Small ribosomal subunit protein eS4B (rps402), Schizosaccharomyces pombe [Q9USW5]

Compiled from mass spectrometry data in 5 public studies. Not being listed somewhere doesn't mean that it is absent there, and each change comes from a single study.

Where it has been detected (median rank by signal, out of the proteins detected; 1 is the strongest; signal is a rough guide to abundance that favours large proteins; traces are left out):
- cultured cells: #64 of 2400 (3 studies, 46 to 110)

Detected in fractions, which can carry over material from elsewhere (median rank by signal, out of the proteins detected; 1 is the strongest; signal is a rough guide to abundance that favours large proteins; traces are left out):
- cultured cells, culture medium: #790 of 2800 (1 study)

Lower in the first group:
- phosphate-free medium for 4 h vs before starvation [Schizosaccharomyces pombe whole-cell lysates]: 1.4x
- phosphate-free medium for 8 h vs before starvation [Schizosaccharomyces pombe whole-cell lysates]: 2.4x
- phosphate-free medium for 12 h vs before starvation [Schizosaccharomyces pombe whole-cell lysates]: 3.2x
- phosphate-free medium for 24 h vs before starvation [Schizosaccharomyces pombe whole-cell lysates]: 4.3x